== VAPB MSP domain-containing protein in Felis catus [A0ABI7WI99] ==

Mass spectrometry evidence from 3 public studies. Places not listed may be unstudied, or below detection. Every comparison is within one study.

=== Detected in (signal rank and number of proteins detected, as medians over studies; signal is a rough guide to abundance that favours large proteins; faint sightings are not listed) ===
oocytes [#170 of 3200 (1 study)]
skeletal muscle [#260 of 2100 (1 study)]
renal cortex [#700 of 2600 (1 study)]
renal medulla [#780 of 2400 (1 study)]